## Glycine max Uridine 5'-monophosphate synthase (GLYMA_11G154200)

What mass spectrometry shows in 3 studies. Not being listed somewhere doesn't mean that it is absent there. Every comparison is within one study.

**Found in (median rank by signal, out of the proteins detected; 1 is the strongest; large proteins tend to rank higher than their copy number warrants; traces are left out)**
- root  #680 of 5500 (1 study)
- tofu  #520 of 1300 (1 study)
- miso (microbial community with Glycine max)  #690 of 1200 (1 study)
- leaf  #2100 of 7200 (1 study)